**Candida albicans ALS3 – Agglutinin-like protein 3 [Q59L12]**

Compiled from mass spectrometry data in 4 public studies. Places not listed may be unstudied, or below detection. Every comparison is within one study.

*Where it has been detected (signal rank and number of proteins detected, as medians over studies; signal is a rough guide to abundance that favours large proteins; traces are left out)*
- bone marrow-derived macrophages (Mus musculus with Candida albicans); #1400 of 9300 (1 study)
- cultured cells; #1700 of 3400 (2 studies, 1400 to 2000)

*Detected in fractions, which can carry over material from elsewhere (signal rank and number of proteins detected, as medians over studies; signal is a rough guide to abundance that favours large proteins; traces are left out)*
- biofilm, extracellular vesicles; #9 of 400 (1 study)

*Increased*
- Candida albicans SC5314 cells | YNB-NAG vs YNB minimal medium | 6.2x (n=4)
- Candida albicans SC5314 cells | Lee medium vs YNB minimal medium | 21x (n=4)
- Candida albicans SC5314 cells | Spider medium vs YNB minimal medium | 2.8x (n=4)